**PA0284, DUF2292 domain-containing protein, Pseudomonas aeruginosa**

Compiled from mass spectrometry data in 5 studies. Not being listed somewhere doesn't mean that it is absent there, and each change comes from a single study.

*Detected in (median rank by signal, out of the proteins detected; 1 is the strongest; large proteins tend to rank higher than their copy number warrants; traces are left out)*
cultured cells [no. 1400 of 3600 (4 studies, 270 to 2400)]

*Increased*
Pseudomonas aeruginosa cultured in LB medium to early stationary phase; oxaborole-resistant mutant 5 vs wild type: quantified only in Mutant 5 (n=4)
Pseudomonas aeruginosa cultured in LB medium to early stationary phase; oxaborole-resistant mutant 11 vs wild type: quantified only in Mutant 11 (n=4)